**N-Cinnamoylglycine**

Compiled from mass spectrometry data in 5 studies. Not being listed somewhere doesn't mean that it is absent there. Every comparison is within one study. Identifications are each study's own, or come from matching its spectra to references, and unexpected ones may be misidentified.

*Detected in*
• urine (Homo sapiens): 2 studies
• jejunum lumen (Homo sapiens): 1 study
• intestinal lumen (Homo sapiens): 1 study
• stool (Homo sapiens): 1 study
• cecal contents (Mus musculus): 1 study
• cecal contents (Mus musculus with Eggerthella lenta): 1 study
• large intestine contents (Mus musculus): 1 study